**RMND1 Required for meiotic nuclear division 1 homolog in Macaca fascicularis**

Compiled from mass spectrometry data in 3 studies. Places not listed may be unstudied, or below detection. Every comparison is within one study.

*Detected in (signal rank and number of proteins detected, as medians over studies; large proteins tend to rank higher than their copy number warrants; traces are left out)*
- liver; rank 1700 of 4300 (1 study)
- spinal cord; rank 2400 of 5200 (1 study)
- cerebral cortex; rank 3200 of 5300 (1 study)

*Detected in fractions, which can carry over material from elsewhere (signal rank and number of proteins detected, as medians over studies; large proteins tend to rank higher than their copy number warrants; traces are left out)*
- cerebral cortex, synaptosomes; rank 2100 of 7900 (1 study)